## Protein content of untreated human iPSC-derived microglia from healthy control lines (rows 1–209 of 2092)

Microglia were made from induced pluripotent stem cells of healthy donors. The protocol passes through yolk-sac-like hematopoietic progenitors and ends with two weeks of culture in IL-34 and GM-CSF. Whole cells were analysed by label-free shotgun proteomics. These cells served as controls in a study of ALS/FTD-causing VCP mutations.

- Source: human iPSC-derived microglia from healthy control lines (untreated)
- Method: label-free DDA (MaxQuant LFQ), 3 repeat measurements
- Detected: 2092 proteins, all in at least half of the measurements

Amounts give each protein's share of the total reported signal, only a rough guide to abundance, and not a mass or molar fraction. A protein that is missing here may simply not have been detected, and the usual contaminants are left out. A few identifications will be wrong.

| rank | gene | protein id | name | amount (%) |
| --- | --- | --- | --- | --- |
| 1 | GPNMB | Q14956 | Transmembrane glycoprotein NMB | 7.1 |
| 2 | VIM | P08670 | Vimentin | 3.1 |
| 3 | TMSB4X | P62328 | Thymosin beta-4 | 2.5 |
| 4 | CTSD | P07339 | Cathepsin D | 1.9 |
| 5 | H2BC13/H2BC9/H2BC15/… | Q99880 | Histone H2B type 1-L | 1.5 |
| 6 | CTSC | P53634 | Dipeptidyl peptidase 1 | 1.5 |
| 7 | CTSB | P07858 | Cathepsin B | 1.1 |
| 8 | H4C1 | P62805 | Histone H4 | 1 |
| 9 | HEXB | P07686 | Beta-hexosaminidase subunit beta | 0.97 |
| 10 | EEF1A1/EEF1A1P5 | P68104 | Elongation factor 1-alpha 1 | 0.91 |
| 11 | F13A1 | P00488 | Coagulation factor XIII A chain | 0.87 |
| 12 | PSAP | P07602 | Prosaposin | 0.86 |
| 13 | PFN1 | P07737 | Profilin-1 | 0.86 |
| 14 | PRDX1 | Q06830 | Peroxiredoxin-1 | 0.79 |
| 15 | S100A11 | P31949 | Protein S100-A11 | 0.78 |
| 16 | CFL1 | P23528 | Cofilin-1 | 0.77 |
| 17 | ASAH1 | Q13510 | Acid ceramidase | 0.75 |
| 18 | GAPDH | P04406 | Glyceraldehyde-3-phosphate dehydrogenase | 0.74 |
| 19 | ENO1 | P06733 | Alpha-enolase | 0.64 |
| 20 | PKM | P14618 | Pyruvate kinase PKM | 0.62 |
| 21 | ANXA5 | P08758 | Annexin A5 | 0.57 |
| 22 | CTSZ | Q9UBR2 | Cathepsin Z | 0.56 |
| 23 | TUBA1B/TUBA4A | P68363 | Tubulin alpha-1B chain | 0.55 |
| 24 | CAPG | P40121 | Macrophage-capping protein | 0.55 |
| 25 | PPIA | P62937 | Peptidyl-prolyl cis-trans isomerase A | 0.52 |
| 26 | GSN | P06396 | Gelsolin | 0.51 |
| 27 | TPI1 | P60174 | Triosephosphate isomerase | 0.48 |
| 28 | TUBB | P07437 | Tubulin beta chain | 0.48 |
| 29 | FUCA1 | P04066 | Tissue alpha-L-fucosidase | 0.47 |
| 30 | IFI30 | P13284 | Gamma-interferon-inducible lysosomal thiol reductase | 0.46 |
| 31 | HSPA5 | P11021 | Endoplasmic reticulum chaperone BiP | 0.45 |
| 32 | ANXA2/ANXA2P2 | P07355 | Annexin A2 | 0.45 |
| 33 | CALR | P27797 | Calreticulin | 0.45 |
| 34 | LAMP1 | P11279 | Lysosome-associated membrane glycoprotein 1 | 0.44 |
| 35 | CTSL | P07711 | Procathepsin L | 0.41 |
| 36 | GLB1 | P16278 | Beta-galactosidase | 0.39 |
| 37 | ATP5F1B | P06576 | ATP synthase F(1) complex subunit beta, mitochondrial | 0.37 |
| 38 | DBI | P07108 | Acyl-CoA-binding protein | 0.35 |
| 39 | YWHAZ | P63104 | 14-3-3 protein zeta/delta | 0.34 |
| 40 | VDAC1 | P21796 | Non-selective voltage-gated ion channel VDAC1 | 0.34 |
| 41 | VAT1 | Q99536 | Synaptic vesicle membrane protein VAT-1 homolog | 0.34 |
| 42 | LCP1 | P13796 | Plastin-2 | 0.34 |
| 43 | PEBP1 | P30086 | Phosphatidylethanolamine-binding protein 1 | 0.33 |
| 44 | CALM3/CALM2/CALM1 | P0DP25 | Calmodulin-3 | 0.31 |
| 45 | ARHGDIB | P52566 | Rho GDP-dissociation inhibitor 2 | 0.31 |
| 46 | GNS | P15586 | N-acetylglucosamine-6-sulfatase | 0.31 |
| 47 | GAA | P10253 | Lysosomal alpha-glucosidase | 0.3 |
| 48 | HLA-DRA | P01903 | HLA class II histocompatibility antigen, DR alpha chain | 0.29 |
| 49 | CCDC88A | Q3V6T2 | Girdin | 0.29 |
| 50 | LRPPRC | P42704 | Leucine-rich PPR motif-containing protein, mitochondrial | 0.29 |
| 51 | CSTB | P04080 | Cystatin-B | 0.28 |
| 52 | HMGB2 | P26583 | High mobility group protein B2 | 0.27 |
| 53 | IDH1 | O75874 | Isocitrate dehydrogenase [NADP] cytoplasmic | 0.26 |
| 54 | CPVL | Q9H3G5 | Probable serine carboxypeptidase CPVL | 0.25 |
| 55 | CSE1L | P55060 | Exportin-2 | 0.25 |
| 56 | NPC2 | P61916 | NPC intracellular cholesterol transporter 2 | 0.25 |
| 57 | ATP5F1A | P25705 | ATP synthase F(1) complex subunit alpha, mitochondrial | 0.25 |
| 58 | SLC25A5 | P05141 | ADP/ATP translocase 2 | 0.24 |
| 59 | HSP90AA1 | P07900 | Heat shock protein HSP 90-alpha | 0.24 |
| 60 | HLA-DRB1 | P01911 | HLA class II histocompatibility antigen, DRB1 beta chain | 0.24 |
| 61 | LGALS1 | P09382 | Galectin-1 | 0.24 |
| 62 | GRN | P28799 | Progranulin | 0.23 |
| 63 | PGK1 | P00558 | Phosphoglycerate kinase 1 | 0.23 |
| 64 | HSPD1 | P10809 | 60 kDa heat shock protein, mitochondrial | 0.23 |
| 65 | ATP6V1B2 | P21281 | V-type proton ATPase subunit B, brain isoform | 0.22 |
| 66 | HSPA8 | P11142 | Heat shock cognate 71 kDa protein | 0.22 |
| 67 | HSPB1 | P04792 | Heat shock protein beta-1 | 0.22 |
| 68 | CTSS | P25774 | Cathepsin S | 0.22 |
| 69 | BLVRB | P30043 | Flavin reductase (NADPH) | 0.21 |
| 70 | GM2A | P17900 | Ganglioside GM2 activator | 0.21 |
| 71 | CAP1 | Q01518 | Adenylyl cyclase-associated protein 1 | 0.21 |
| 72 | ANXA1 | P04083 | Annexin A1 | 0.21 |
| 73 | ARHGDIA | P52565 | Rho GDP-dissociation inhibitor 1 | 0.21 |
| 74 | ACTR2 | P61160 | Actin-related protein 2 | 0.2 |
| 75 | VDAC2 | P45880 | Non-selective voltage-gated ion channel VDAC2 | 0.2 |
| 76 | CLIC1 | O00299 | Chloride intracellular channel protein 1 | 0.19 |
| 77 | ARPC3 | O15145 | Actin-related protein 2/3 complex subunit 3 | 0.19 |
| 78 | RAP2B | P61225 | Ras-related protein Rap-2b | 0.19 |
| 79 | ALDOA | P04075 | Fructose-bisphosphate aldolase A | 0.19 |
| 80 | PRDX3 | P30048 | Thioredoxin-dependent peroxide reductase, mitochondrial | 0.19 |
| 81 | ARPC1B | O15143 | Actin-related protein 2/3 complex subunit 1B | 0.19 |
| 82 | HEXA | P06865 | Beta-hexosaminidase subunit alpha | 0.19 |
| 83 | TXN | P10599 | Thioredoxin | 0.18 |
| 84 | PDIA3 | P30101 | Protein disulfide-isomerase A3 | 0.18 |
| 85 | LAMP2 | P13473 | Lysosome-associated membrane glycoprotein 2 | 0.18 |
| 86 | MDH1 | P40925 | Malate dehydrogenase, cytoplasmic | 0.18 |
| 87 | HADHA | P40939 | Trifunctional enzyme subunit alpha, mitochondrial | 0.18 |
| 88 | CTSA | P10619 | Lysosomal protective protein | 0.18 |
| 89 | HSP90B1 | P14625 | Endoplasmin | 0.17 |
| 90 | MARCKS | P29966 | Myristoylated alanine-rich C-kinase substrate | 0.17 |
| 91 | VDAC3 | Q9Y277 | Non-selective voltage-gated ion channel VDAC3 | 0.17 |
| 92 | PGD | P52209 | 6-phosphogluconate dehydrogenase, decarboxylating | 0.17 |
| 93 | HSPA1A/HSPA1B | P0DMV8 | Heat shock 70 kDa protein 1A | 0.17 |
| 94 | GPI | P06744 | Glucose-6-phosphate isomerase | 0.17 |
| 95 | FABP5 | Q01469 | Fatty acid-binding protein 5 | 0.17 |
| 96 | RTN4 | Q9NQC3 | Reticulon-4 | 0.17 |
| 97 | H1-2 | P16403 | Histone H1.2 | 0.16 |
| 98 | RAB7A | P51149 | Ras-related protein Rab-7a | 0.16 |
| 99 | COTL1 | Q14019 | Coactosin-like protein | 0.16 |
| 100 | CANX | P27824 | Calnexin | 0.16 |
| 101 | MDH2 | P40926 | Malate dehydrogenase, mitochondrial | 0.16 |
| 102 | PRCP | P42785 | Lysosomal Pro-X carboxypeptidase | 0.16 |
| 103 | GSTP1 | P09211 | Glutathione S-transferase P | 0.15 |
| 104 | PGAM1/PGAM2 | P18669 | Phosphoglycerate mutase 1 | 0.15 |
| 105 | HSPA6/HSPA7 | P17066 | Heat shock 70 kDa protein 6 | 0.15 |
| 106 | HSP90AB1 | P08238 | Heat shock protein HSP 90-beta | 0.14 |
| 107 | AKR1B1 | P15121 | Aldo-keto reductase family 1 member B1 | 0.14 |
| 108 | SCARB2 | Q14108 | Lysosome membrane protein 2 | 0.14 |
| 109 | IQGAP1 | P46940 | Ras GTPase-activating-like protein IQGAP1 | 0.14 |
| 110 | SOD1 | P00441 | Superoxide dismutase [Cu-Zn] | 0.14 |
| 111 | ARPC4 | P59998 | Actin-related protein 2/3 complex subunit 4 | 0.14 |
| 112 | YWHAB | P31946 | 14-3-3 protein beta/alpha | 0.14 |
| 113 | NAGK | Q9UJ70 | N-acetyl-D-glucosamine kinase | 0.14 |
| 114 | NAGA | P17050 | Alpha-N-acetylgalactosaminidase | 0.14 |
| 115 | TPM3 | A0A087WWU8 | Tropomyosin 3 | 0.14 |
| 116 | HNRNPA2B1 | P22626 | Heterogeneous nuclear ribonucleoproteins A2/B1 | 0.13 |
| 117 | ARPC5 | O15511 | Actin-related protein 2/3 complex subunit 5 | 0.13 |
| 118 | FBP1 | P09467 | Fructose-1,6-bisphosphatase 1 | 0.13 |
| 119 | HSD17B4 | P51659 | Peroxisomal multifunctional enzyme type 2 | 0.13 |
| 120 | MYH9 | P35579 | Myosin-9 | 0.13 |
| 121 | EPHX1 | P07099 | Epoxide hydrolase 1 | 0.13 |
| 122 | MSN | P26038 | Moesin | 0.13 |
| 123 | HADHB | P55084 | Trifunctional enzyme subunit beta, mitochondrial | 0.13 |
| 124 | LGALS3 | P17931 | Galectin-3 | 0.13 |
| 125 | CDC42 | P60953 | Cell division control protein 42 homolog | 0.13 |
| 126 | LDHB | P07195 | L-lactate dehydrogenase B chain | 0.13 |
| 127 | ARPC2 | O15144 | Actin-related protein 2/3 complex subunit 2 | 0.12 |
| 128 | CAPZA2 | P47755 | F-actin-capping protein subunit alpha-2 | 0.12 |
| 129 | CD68 | P34810 | Macrosialin | 0.12 |
| 130 | AKR1A1 | P14550 | Aldo-keto reductase family 1 member A1 | 0.12 |
| 131 | ACTR3 | P61158 | Actin-related protein 3 | 0.12 |
| 132 | RAB1A | P62820 | Ras-related protein Rab-1A | 0.12 |
| 133 | RPLP1 | P05386 | Large ribosomal subunit protein P1 | 0.12 |
| 134 | GPX1 | P07203 | Glutathione peroxidase 1 | 0.12 |
| 135 | PDIA6 | Q15084 | Protein disulfide-isomerase A6 | 0.12 |
| 136 | EIF5A/EIF5AL1 | P63241 | Eukaryotic translation initiation factor 5A-1 | 0.12 |
| 137 | GNB1 | P62873 | Guanine nucleotide-binding protein G(I)/G(S)/G(T) subunit beta-1 | 0.12 |
| 138 | SOD2 | P04179 | Superoxide dismutase [Mn], mitochondrial | 0.12 |
| 139 | GUSB | P08236 | Beta-glucuronidase | 0.12 |
| 140 | HNRNPK | P61978 | Heterogeneous nuclear ribonucleoprotein K | 0.12 |
| 141 | RPLP2 | P05387 | Large ribosomal subunit protein P2 | 0.12 |
| 142 | ACP5 | P13686 | Tartrate-resistant acid phosphatase type 5 | 0.11 |
| 143 | ATP6V1A | P38606 | V-type proton ATPase catalytic subunit A | 0.11 |
| 144 | TPP1 | O14773 | Tripeptidyl-peptidase 1 | 0.11 |
| 145 | HSPE1 | P61604 | 10 kDa heat shock protein, mitochondrial | 0.11 |
| 146 | GSTO1 | P78417 | Glutathione S-transferase omega-1 | 0.11 |
| 147 | PRDX6 | P30041 | Peroxiredoxin-6 | 0.11 |
| 148 | MAN2B1 | O00754 | Lysosomal alpha-mannosidase | 0.11 |
| 149 | ACAA2 | P42765 | 3-ketoacyl-CoA thiolase, mitochondrial | 0.11 |
| 150 | YWHAG | P61981 | 14-3-3 protein gamma | 0.11 |
| 151 | NME2/NME2P1 | P22392 | Nucleoside diphosphate kinase B | 0.11 |
| 152 | FTL | P02792 | Ferritin light chain | 0.11 |
| 153 | S100A6 | P06703 | Protein S100-A6 | 0.11 |
| 154 | RPL12 | P30050 | Large ribosomal subunit protein uL11 | 0.11 |
| 155 | EEF2 | P13639 | Elongation factor 2 | 0.11 |
| 156 | LASP1 | Q14847 | LIM and SH3 domain protein 1 | 0.11 |
| 157 | S100B | P04271 | Protein S100-B | 0.11 |
| 158 | WDR1 | O75083 | WD repeat-containing protein 1 | 0.11 |
| 159 | GNB4 | Q9HAV0 | Guanine nucleotide-binding protein subunit beta-4 | 0.1 |
| 160 | IDH2 | P48735 | Isocitrate dehydrogenase [NADP], mitochondrial | 0.1 |
| 161 | YWHAE | P62258 | 14-3-3 protein epsilon | 0.1 |
| 162 | HLA-DMB | P28068 | HLA class II histocompatibility antigen, DM beta chain | 0.1 |
| 163 | GNAI2 | P04899 | Guanine nucleotide-binding protein G(i) subunit alpha-2 | 0.1 |
| 164 | CAPZA1 | P52907 | F-actin-capping protein subunit alpha-1 | 0.1 |
| 165 | CYBB | P04839 | NADPH oxidase 2 | 0.1 |
| 166 | HNRNPA1/HNRNPA1L3/HNRNPA1L2 | P09651 | Heterogeneous nuclear ribonucleoprotein A1 | 0.1 |
| 167 | PPIB | P23284 | Peptidyl-prolyl cis-trans isomerase B | 0.1 |
| 168 | ATP5PD | O75947 | ATP synthase peripheral stalk subunit d, mitochondrial | 0.1 |
| 169 | CLTC | Q00610 | Clathrin heavy chain 1 | 0.099 |
| 170 | TUFM | P49411 | Elongation factor Tu, mitochondrial | 0.099 |
| 171 | GDI2 | P50395 | Rab GDP dissociation inhibitor beta | 0.099 |
| 172 | PCBP1 | Q15365 | Poly(rC)-binding protein 1 | 0.097 |
| 173 | ITGB2 | P05107 | Integrin beta-2 | 0.096 |
| 174 | RAC2 | P15153 | Ras-related C3 botulinum toxin substrate 2 | 0.096 |
| 175 | PRDX2 | P32119 | Peroxiredoxin-2 | 0.096 |
| 176 | TKT | P29401 | Transketolase | 0.096 |
| 177 | CAPZB | B1AK88 | F-actin-capping protein subunit beta | 0.096 |
| 178 | TPD52L2 | O43399 | Tumor protein D54 | 0.096 |
| 179 | AIF1 | P55008 | Allograft inflammatory factor 1 | 0.095 |
| 180 | GLUD1/GLUD2 | P00367 | Glutamate dehydrogenase 1, mitochondrial | 0.095 |
| 181 | CD163 | Q86VB7 | Scavenger receptor cysteine-rich type 1 protein M130 | 0.095 |
| 182 | SAMHD1 | Q9Y3Z3 | Deoxynucleoside triphosphate triphosphohydrolase SAMHD1 | 0.095 |
| 183 | HNRNPU | Q00839 | Heterogeneous nuclear ribonucleoprotein U | 0.094 |
| 184 | P4HB | P07237 | Protein disulfide-isomerase | 0.094 |
| 185 | ADA2 | Q9NZK5 | Adenosine deaminase 2 | 0.093 |
| 186 | UBA1 | P22314 | Ubiquitin-like modifier-activating enzyme 1 | 0.093 |
| 187 | AIFM1 | O95831 | Apoptosis-inducing factor 1, mitochondrial | 0.092 |
| 188 | LAP3 | P28838 | Cytosol aminopeptidase | 0.091 |
| 189 | ATP6V1E1 | P36543 | V-type proton ATPase subunit E 1 | 0.089 |
| 190 | RHOA | P61586 | Transforming protein RhoA | 0.088 |
| 191 | MACROH2A1 | O75367 | Core histone macro-H2A.1 | 0.087 |
| 192 | SQOR | Q9Y6N5 | Sulfide:quinone oxidoreductase, mitochondrial | 0.085 |
| 193 | PTPN6 | P29350 | Tyrosine-protein phosphatase non-receptor type 6 | 0.085 |
| 194 | CS | O75390 | Citrate synthase, mitochondrial | 0.085 |
| 195 | RPLP0/RPLP0P6 | P05388 | Large ribosomal subunit protein uL10 | 0.084 |
| 196 | CNDP2 | Q96KP4 | Cytosolic non-specific dipeptidase | 0.084 |
| 197 | SLC25A6 | P12236 | ADP/ATP translocase 3 | 0.084 |
| 198 | ARL8B | Q9NVJ2 | ADP-ribosylation factor-like protein 8B | 0.083 |
| 199 | VCP | P55072 | Transitional endoplasmic reticulum ATPase | 0.083 |
| 200 | COX5A | P20674 | Cytochrome c oxidase subunit 5A, mitochondrial | 0.082 |
| 201 | EIF4A1 | P60842 | Eukaryotic initiation factor 4A-I | 0.082 |
| 202 | PDHB | P11177 | Pyruvate dehydrogenase E1 component subunit beta, mitochondrial | 0.082 |
| 203 | CTSH | P09668 | Pro-cathepsin H | 0.082 |
| 204 | LDHA | P00338 | L-lactate dehydrogenase A chain | 0.081 |
| 205 | TLN1 | Q9Y490 | Talin-1 | 0.081 |
| 206 | PDXK | O00764 | Pyridoxal kinase | 0.081 |
| 207 | TPM4 | P67936 | Tropomyosin alpha-4 chain | 0.081 |
| 208 | RAB5C | P51148 | Ras-related protein Rab-5C | 0.081 |
| 209 | HSPA9 | P38646 | Stress-70 protein, mitochondrial | 0.081 |

Lysosomal enzymes are prominent near the top, including cathepsins D, C, B, Z and L, beta-hexosaminidase, prosaposin, acid ceramidase and alpha-L-fucosidase, which fits the degradative role of phagocytes. The glycoprotein GPNMB, which is highly expressed in macrophages and in reactive microglia, ranks first. Myeloid markers such as plastin-2, macrophage-capping protein and HLA-DR alpha are also high, and cultured iPSC-derived microglia share many features with macrophages.